# PIGX (Phosphatidylinositol glycan anchor biosynthesis class X) in Canis lupus

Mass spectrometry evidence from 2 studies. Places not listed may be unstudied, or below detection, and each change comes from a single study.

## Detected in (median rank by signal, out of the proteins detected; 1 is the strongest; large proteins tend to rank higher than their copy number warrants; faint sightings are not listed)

endothelial colony-forming cells | rank 3500 of 7200 (1 study)

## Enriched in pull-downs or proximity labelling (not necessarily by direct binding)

anti-GFP pull-downs from MDCK-C7 cells expressing tagged human claudins or GFP | claudin 1 pull-down vs GFP alone | quantified only in Claudin 1 (n=4)
anti-GFP pull-downs from MDCK-C7 cells expressing tagged human claudins or GFP | claudin 10b pull-down vs GFP alone | 3.1x (n=4)
anti-GFP pull-downs from MDCK-C7 cells expressing tagged human claudins or GFP | claudin 11 pull-down vs GFP alone | 9x (n=4)
anti-GFP pull-downs from MDCK-C7 cells expressing tagged human claudins or GFP | claudin 14 pull-down vs GFP alone | quantified only in Claudin 14 (n=4); this study has 3 more such comparisons